== KCNJ15 (ATP-sensitive inward rectifier potassium channel 15) in Homo sapiens ==

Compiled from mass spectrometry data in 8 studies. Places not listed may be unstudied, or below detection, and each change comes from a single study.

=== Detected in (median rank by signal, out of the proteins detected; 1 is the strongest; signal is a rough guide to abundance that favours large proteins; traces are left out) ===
- renal proximal tubular epithelial cells (Homo sapiens with BK polyomavirus): no. 1800 of 7500 (1 study)
- renal proximal tubular epithelial cells: no. 1800 of 7500 (1 study)
- urinary bladder: no. 2800 of 4600 (1 study)
- Calu-3 cells (Homo sapiens with Severe acute respiratory syndrome coronavirus 2): no. 3800 of 7400 (1 study)
- blood neutrophils: no. 3300 of 5000 (1 study)
- N/TERT-1 keratinocytes: no. 3900 of 6900 (1 study)
- kidney tubulointerstitium: no. 4600 of 6800 (1 study)

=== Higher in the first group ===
- human induced pluripotent stem cells differentiated into keratinocytes in culture | day 17 of differentiation vs day 0 | quantified only in Day 17 (n=5)
- human induced pluripotent stem cells differentiated into keratinocytes in culture | passage 0 vs day 17 of differentiation | 1.9x (n=5)

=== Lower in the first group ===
- early-stage non-small cell lung cancer tumours | large cell carcinoma vs adenocarcinoma | 1.5x (n=22)
- early-stage non-small cell lung cancer tumours | large cell neuroendocrine carcinoma vs adenocarcinoma | 1.5x (n=10)